Homo sapiens RAD51C, DNA repair protein RAD51 homolog 3 [O43502]

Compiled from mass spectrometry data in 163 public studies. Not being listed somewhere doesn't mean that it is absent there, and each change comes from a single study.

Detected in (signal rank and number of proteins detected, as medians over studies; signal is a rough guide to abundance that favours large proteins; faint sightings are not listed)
- IMR-90 cells; #800 of 8500 (1 study)
- VL-17A cells; #2600 of 6100 (1 study)
- SW480 cells; #3000 of 7700 (4 studies, 2400 to 3500)
- HCT-15 cells; #2600 of 5400 (1 study)
- K029A cells; #2800 of 6300 (1 study)
- MIA PaCa-2 cells; #3700 of 8600 (1 study)
- Flp-In 293 cells; #3600 of 7700 (1 study)
- HEK293 Flp-In cells; #3900 of 8400 (1 study)
- Flp-In T-REx 293 cells; #3900 of 8300 (1 study)
- lymphoma cell lines; #4100 of 9100 (1 study)
- MFM223 and MDA-MB-231 cells; #3600 of 6900 (1 study)
- MDA-MB-231-LM2 cells; #3300 of 5600 (1 study)
- HT-29 cells; #3800 of 7500 (1 study)
- T-REx-293 cells; #3700 of 7100 (2 studies, 3400 to 3900)
- BLM cells; #3900 of 7700 (1 study)
- HEK293A cells; #2900 of 4400 (1 study)
- SUM159PT cells; #3600 of 6400 (3 studies, 3600 to 4300)
- MelJuSo cells; #3700 of 6700 (1 study)
- 1321N1 cells; #4800 of 11000 (1 study)
- HEK293T cells; #4000 of 7300 (17 studies, middle half 3700 to 4500)
- HAP1 cells; #4000 of 7300 (6 studies, 3200 to 4500)
- LNCaP cells; #4500 of 8800 (1 study)
- SU.86.86 cells; #4300 of 7900 (1 study)
- MCF-7 cells; #4300 of 7800 (9 studies, middle half 3700 to 4600)
- T47D cells; #3600 of 5600 (1 study)
- BT-474 cells; #4300 of 7700 (2 studies, 3000 to 5500)
- K562 cells; #4100 of 7000 (4 studies, 2800 to 5100)
- HCT116 cells; #4200 of 7000 (10 studies, middle half 4100 to 4700)
- MCF10A cells; #4000 of 6500 (2 studies, 3400 to 4700)
- Jurkat cells; #4400 of 7500 (5 studies, 2800 to 5400)
- SK-BR-3 cells; #3800 of 5600 (1 study)
- A549 cells (Homo sapiens with Influenza A virus); #3800 of 5600 (1 study)
- HEK293 cells; #4400 of 7500 (14 studies, middle half 3900 to 4800)
- A549 cells; #4600 of 8000 (6 studies, 3800 to 6300)
- prostate cancer cells; #5100 of 9600 (1 study)
- QBI-293 cells; #4400 of 7000 (1 study)
- SK-MEL-2 cells; #4700 of 8000 (1 study)
- GP2d cells; #4100 of 6200 (1 study)
- SW620 cells; #4300 of 6800 (1 study)
- OV81.2 cells; #4500 of 7200 (1 study)
- glioblastoma cells; #5000 of 8700 (2 studies, 4600 to 5300)
- colon cancer cells; #4200 of 6100 (1 study)
- COR-L24 cells; #4900 of 8500 (1 study)
- MDA-MB-468 cells; #4900 of 8200 (2 studies, 3100 to 6700)
- EA.hy926 cells; #4800 of 7900 (2 studies, 3600 to 6100)
- U2OS cells; #4800 of 7800 (6 studies, 3600 to 6000)
- HMC3 cells; #5000 of 8100 (2 studies, 4900 to 5000)
- urothelial cells (Homo sapiens with BK polyomavirus); #4800 of 7500 (1 study)
- NCI-H2030 cells; #4900 of 7900 (1 study)
- T-ALL cells; #4800 of 7500 (1 study)
- urothelial cells; #4800 of 7500 (1 study)
- NCI-H660 cells; #5500 of 9500 (1 study)
- KM12 cells; #4600 of 6700 (1 study)
- H460 cells; #4600 of 6500 (1 study)
- DLD-1 cells; #5500 of 9300 (2 studies)
- 293T cells; #5000 of 7600 (1 study)
- 293T cells (Homo sapiens with Severe acute respiratory syndrome coronavirus 2); #5000 of 7600 (1 study)
- LPS141 cells; #5300 of 8200 (1 study)
- NCI-H1975 cells; #5200 of 7900 (1 study)
- Ewing sarcoma cells; #5000 of 7300 (1 study)
- melanoma cells; #5100 of 7400 (1 study)
- PC-3 cells; #5400 of 8300 (2 studies, 5000 to 5900)
- SH-SY5Y cells; #5800 of 9500 (2 studies, 5200 to 6400)
- HT-1080 cells; #5400 of 8200 (1 study)
- A431 cells; #5400 of 8000 (2 studies)
- PANC-1 cells; #5600 of 8500 (2 studies, 5200 to 6000)
- Huh7 cells (Homo sapiens with Severe acute respiratory syndrome coronavirus 2); #5300 of 7600 (1 study)
- HepG2 cells; #5600 of 8400 (2 studies, 4600 to 6700)
- SK-MEL-28 cells; #6400 of 11000 (1 study)
- Huh7 cells; #5900 of 9000 (4 studies, 4800 to 6900)
- induced pluripotent stem cells; #5900 of 8700 (2 studies, 5500 to 6300)
- mobilized peripheral blood CD34+ cells; #5800 of 8300 (1 study)
- SW1463 cells; #5900 of 8600 (1 study)
- D283 Med cells; #6200 of 9600 (1 study)
- trophectoderm-like cells; #5900 of 8600 (1 study)
- PSN1 cells; #6100 of 8900 (1 study)
- LS180 cells; #7000 of 11000 (1 study)
- Merkel cell carcinoma xenograft tumor (Homo sapiens with Mus musculus); #7000 of 11000 (1 study)

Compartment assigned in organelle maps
- nucleus; U2OS cells, NCI-H2009 cells, HEK293 cells
- cytosol, including cytoskeleton; HCC827 cells, NCI-H322 cells

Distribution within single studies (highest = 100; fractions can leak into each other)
- LCC2 cells 100, MCF7 cells 86, HCC1954 cells 85, HCC1937 cells 59, down to SK-BR-3 cells 37
- MCF7 cells 100, CAL-51 cells 89, MDA-MB-157 cells 62, HCC38 cells 57, down to HCC1419 cells 32
- SU.86.86 cells 100, COR-L24 cells 79, KYSE-270 cells 33
- BLM cells 100, MCF7 cells 83, SK-MEL-2 cells 70, Jurkat cells 66, down to SK-MEL-147 cells 17
- MCF7 cells 100, RKO cells 21, U2OS cells 17, K562 cells 17, down to LNCaP cells 1

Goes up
- crude chromatin fraction of human HEK293 cells; heat shock vs control: 3-fold (n=3)
- crude chromatin fraction of human HEK293 cells; heat shock followed by recovery vs control: 3.2-fold (n=3)
- H9 human embryonic stem cells differentiating into induced neurons by NGN2 induction; day 1 vs day 0 of neuronal differentiation: 1.6-fold (n=2)
- H9 human embryonic stem cells differentiating into induced neurons by NGN2 induction; day 2 vs day 0 of neuronal differentiation: 1.7-fold (n=2)
- H9 human embryonic stem cells differentiating into induced neurons by NGN2 induction; day 4 vs day 0 of neuronal differentiation: 1.8-fold (n=2)
- H9 human embryonic stem cells differentiating into induced neurons by NGN2 induction; day 6 vs day 0 of neuronal differentiation: 2-fold (n=2)
- H9 human embryonic stem cells differentiating into induced neurons by NGN2 induction; day 12 vs day 0 of neuronal differentiation: 1.6-fold (n=2)
- human K029A melanoma cells; pitavastatin plus GGPP vs pitavastatin alone, in BRAF-inhibitor resistant cells: 1.4-fold (n=3)
- early-stage non-small cell lung cancer tumours; squamous cell carcinoma vs adenocarcinoma: 1.5-fold (n=32)
- early-stage non-small cell lung cancer tumours; large cell carcinoma vs adenocarcinoma: 1.3-fold (n=22)
- early-stage non-small cell lung cancer tumours; large cell neuroendocrine carcinoma vs adenocarcinoma: 1.5-fold (n=10)
- human NCI-H1944 lung adenocarcinoma cells; IFN-γ (48 h) vs no IFN-γ, both with negative control siRNA: 1.3-fold (n=3)

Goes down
- human A375 melanoma cells; CR-1-31-B (10 nM, 36 h) vs DMSO: 1.8-fold (n=4)
- human A431 epidermoid carcinoma cells; gefitinib (48 h) vs untreated, both with control siRNA: 1.3-fold (n=3)
- human A549 lung adenocarcinoma cells; bleomycin (60 ug/mL, 72 h) vs DMSO control: 2.8-fold (n=5)
- human A673 Ewing sarcoma cells; 3D culture vs 2D adherent culture, control shGFP cells: 1.4-fold (n=3)
- human BT474 breast cancer cells; 20 µM E2 vs untreated: 1.8-fold (n=4)
- cultured human cells; covalent PIN1 inhibitor CL41 vs DMSO: 1.5-fold (n=2)
- cultured human cells (FamB set); Torin plus ATR inhibitor vs Torin alone: 1.4-fold (n=4)
- human HCC827 lung adenocarcinoma cells; gefitinib-resistant HCC827/GR vs parental HCC827: quantified only in HCC827 parental (n=3)
- human HEK293 cells; BI03058451 (1 µM, 24 h) vs DMSO: 1.4-fold (n=3)
- human HEK293 cells; cycloheximide (100 µg/ml, 24 h) vs DMSO: 1.3-fold (n=3)
- human HEK293 cells; CC-885 (1 µM, 24 h) vs DMSO: 1.3-fold (n=3)
- human HEK293T cells; chronic heat stress 39 °C for 1 day vs 37 °C, Hsp90β knockout: 1.5-fold (n=3)
- human HEK293T cells; cPDS vs untreated: 2.1-fold (n=5)
- human HEK293T cells; DMAC1 knockout vs wild type: 1.5-fold (n=3)
- human HT29 colorectal cancer cells; PHD2 and GSTP1 double knockout vs control: 1.8-fold (n=3)
- NP-40-insoluble fraction of human IMR90 lung fibroblasts; replicative senescent vs proliferative: 2.3-fold (n=4)
- NP-40-insoluble fraction of human IMR90 lung fibroblasts; replicative senescent vs proliferative, both ATP-supplemented: 2-fold (n=4)
- total lysate of human IMR90 lung fibroblasts; replicative senescent vs proliferative: 2-fold (n=4)
- proliferative early-passage human IMR90 lung fibroblasts; Inflachromene (5 days) vs untreated: 1.9-fold (n=3)
- proliferative early-passage human IMR90 lung fibroblasts; DMAG-17 (3 days) vs untreated: 3-fold (n=3)
- proliferative early-passage human IMR90 lung fibroblasts; serum starvation (0.01% FBS, 1 day) vs complete medium: 5.6-fold (n=3)
- human hiPSC-derived Ngn2-induced neurons vs human hiPSCs; Ngn2-induced neurons (18 days) vs hiPSCs: 2.8-fold (n=2)
- human iPSC-derived cells carrying doxycycline-inducible NGN2, cultured feeder-free; day 7 of neuronal induction vs undifferentiated iPSCs: quantified only in iPSC (n=3)
- human iPSC-derived cells carrying doxycycline-inducible NGN2, cultured feeder-free; day 14 of neuronal induction vs undifferentiated iPSCs: quantified only in iPSC (n=3)
- human induced pluripotent stem cells differentiated into keratinocytes in culture; day 17 of differentiation vs day 0: 2.4-fold (n=5)
- human K029A melanoma cells; pitavastatin (24 h) vs DMSO, in BRAF-inhibitor resistant cells: 1.5-fold (n=3)
- human LNCaP cells; compound T (48 h) vs DMSO: 1.7-fold (n=3)
- human MCF10A cells; TGF-β1 (10 days) vs untreated: 1.3-fold (n=2)
- human MCF-7 breast cancer cells; FGF2 (24 h) vs control: 1.6-fold (n=3)
- human MCF7 breast cancer cells; STARD7 shRNA knockdown vs control shRNA: 2.2-fold (n=3)
- human MCF7 breast cancer cells; tamoxifen-resistant (TAMR) vs parental, both serum-starved and unstimulated: 1.9-fold (n=3)
- human MDA-MB-231 breast cancer cells; palbociclib (7 days) vs DMSO, in serum-containing medium: 1.9-fold (n=2)
- human MDA-MB-231 breast cancer cells; palbociclib (7 days) vs DMSO, serum-free medium for the last 24 h: 1.7-fold (n=3)
- human MM.1S multiple myeloma cells; YKL-06-102 (24 h) vs DMSO: 1.5-fold (n=2)
- human NCI-H929 multiple myeloma cells; KANSL2 overexpression vs empty-vector control: 2.7-fold (n=4)
- human OMM2.5 uveal melanoma cells expressing Cas9 with a doxycycline-inducible CDS2 sgRNA; doxycycline-induced CDS2 knockout vs DMSO vehicle: 1.9-fold (n=3)
- human PANC-1 pancreatic cancer cells; RMC-7977 (24 h) vs DMSO: 1.6-fold (n=3)
- human PANC-1 pancreatic cancer cells; RMC-7977 (168 h) vs DMSO: 2.4-fold (n=3)
- human PaTu-8988T pancreatic cancer cells; 5 uM brequinar (24 h) vs DMSO: 1.4-fold (n=3)
- human PC3 cells; compound T (48 h) vs DMSO: 2.7-fold (n=3)
- human SH-SY5Y neuroblastoma cells; retinoic acid in 10% FBS for 6 days vs undifferentiated: 2.4-fold (n=3)
- human SH-SY5Y neuroblastoma cells; retinoic acid then retinoic acid plus TPA in 10% FBS for 6 days vs undifferentiated: 3.9-fold (n=3)
- human SH-SY5Y neuroblastoma cells; retinoic acid then retinoic acid plus TPA in 3% FBS for 6 days vs undifferentiated: 1.7-fold (n=3)
- human SH-SY5Y neuroblastoma cells; differentiation for 10 days vs undifferentiated, wild type: 5.9-fold (n=3)
- human SW1222 colorectal cancer cells; hypoxia vs normoxia, both at pH 7.4: 1.6-fold (n=3)
- human SW1222 colorectal cancer cells; hypoxia vs normoxia, both at pH 6.4: 1.9-fold (n=3)
- human SW1222 colorectal cancer cells; acidic pH 6.4 vs pH 7.4, both in hypoxia: 1.9-fold (n=3)
- human UM-Chor1 chordoma cells expressing Cas9; TBXT-inhibiting DARPin D4 vs control DARPin E3_5, both with non-targeting sgRNA: 1.5-fold (n=3)
- human UM-Chor1 chordoma cells expressing Cas9; TBXT-inhibiting DARPin D4 vs control DARPin E3_5, both with IGFBP3 knockout: 1.7-fold (n=3)
- human VL-17A cells (HepG2 derivative overexpressing alcohol dehydrogenase and CYP2E1); 100 mM ethanol for 48 h vs untreated: 2.1-fold (n=5)

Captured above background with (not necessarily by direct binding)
- streptavidin pull-downs from human HEK293T (Flp-In T-REx 293) cells with tetracycline-induced expression of the biotin ligase BirA*, grown with biotin; PSMC2-BirA* pull-down vs BirA* alone: 8.5-fold (n=4)
- streptavidin pull-downs of biotinylated proteins from human HEK293T cells expressing BioID-Myc constructs; BioID-Myc-EYA4 pull-down vs BioID-Myc alone: 4.7-fold (n=4)
- anti-FLAG pull-downs from human MCF10A cells; RAD51C bait pull-down vs no-bait control, both etoposide-treated: quantified only in RAD51C (n=3)
- anti-FLAG pull-downs from human MCF7 cells; RAD51C bait pull-down vs no-bait control, both etoposide-treated: 3100-fold (n=3)
- streptavidin pull-downs from human RPMI8226 cells expressing TurboID-CSN5; TurboID-CSN5 with biotin vs without biotin: quantified only in biotin (n=3)

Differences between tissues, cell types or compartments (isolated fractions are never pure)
- Homo sapiens HEK293F cells; nuclear fraction vs cytoplasmic fraction: 2.6-fold higher (n=4)

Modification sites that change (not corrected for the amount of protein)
- K72 acetylation (O43502): human HAP1 cells; MS-275 (3 µM, 24 h) vs untreated: 1.4-fold higher (n=3)
- S20 phosphorylation (O43502): human RPE-1 retinal pigment epithelial cells; DYRK1A(WT)-SFB overexpression vs parental: 2.6-fold lower (n=4)
- S20 phosphorylation (O43502): human RPE-1 retinal pigment epithelial cells; kinase-dead DYRK1A(K188R)-SFB vs wild-type DYRK1A-SFB overexpression: 2.5-fold higher (n=4)